# Single-stranded DNA-binding protein, mitochondrial (SSBP1), Felis catus

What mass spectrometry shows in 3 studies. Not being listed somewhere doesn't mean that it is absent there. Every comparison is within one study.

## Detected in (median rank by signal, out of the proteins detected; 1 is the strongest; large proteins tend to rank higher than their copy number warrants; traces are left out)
• connective tissue [rank 52 of 1800 (1 study)]
• skeletal muscle [rank 520 of 2100 (1 study)]
• oocytes [rank 990 of 3200 (1 study)]
• brain [rank 930 of 1300 (1 study)]